== VC_0736 (Isocitrate lyase), Vibrio cholerae [Q9KTZ4] ==

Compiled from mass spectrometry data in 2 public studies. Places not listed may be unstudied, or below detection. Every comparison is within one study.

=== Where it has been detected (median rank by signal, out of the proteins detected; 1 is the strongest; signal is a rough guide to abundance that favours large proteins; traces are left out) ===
- cultured cells: #900 of 2200 (1 study)

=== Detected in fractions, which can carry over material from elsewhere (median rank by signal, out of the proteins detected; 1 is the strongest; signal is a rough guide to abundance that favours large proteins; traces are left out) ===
- cultured cells, membranes: #460 of 1700 (1 study)

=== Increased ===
- rpoN knockout vs wild type — Vibrio cholerae cells — 3.9-fold (n=4)
- luxO knockout vs wild type — Vibrio cholerae cells — 3.9-fold (n=4)
- rpoN knockout vs parent strain — Vibrio cholerae N16961 cells — 2.8-fold (n=4)
- hapR complemented vs parent strain — Vibrio cholerae N16961 cells — 2.6-fold (n=4)

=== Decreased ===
- luxO and hapR double knockout vs luxO knockout — Vibrio cholerae cells — 3.8-fold (n=4)